Title: yheG – Uncharacterized protein YheG in Bacillus subtilis

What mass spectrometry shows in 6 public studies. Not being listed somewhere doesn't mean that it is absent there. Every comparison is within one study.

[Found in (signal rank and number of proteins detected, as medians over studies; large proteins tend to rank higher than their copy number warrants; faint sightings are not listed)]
* spores and germinating cells — rank 730 of 1500 (1 study)
* cultured cells — rank 1200 of 1800 (3 studies, 800 to 1500)

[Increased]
* 3% ethanol (60 min) vs untreated, in Bacillus subtilis PY79 wild-type cells: 1.8-fold (n=3)
* 3% ethanol (60 min) vs untreated, in stressosome deletion strain, in Bacillus subtilis PY79 cells with clean deletion of rsbRA-rsbS and all other stressosome components: 1.6-fold (n=3)
* 60 min at 54 °C vs before heat shock, ymcA deletion, in Bacillus subtilis cultures grown in LB medium at 37 °C: 4-fold (n=3)
* ymcA deletion vs wild type, late exponential phase, in Bacillus subtilis 168 cells grown in LB: 2-fold (n=4)
* ymcA deletion vs (p)ppGpp0 parent, late exponential phase, in Bacillus subtilis 168 cells grown in LB: quantified only in ppGpp0 ΔymcA late exp. (n=4)
* 20 h vs 8 h of biofilm growth, in pellicle biofilm of Bacillus subtilis NCIB 3610: 1.6-fold (n=3)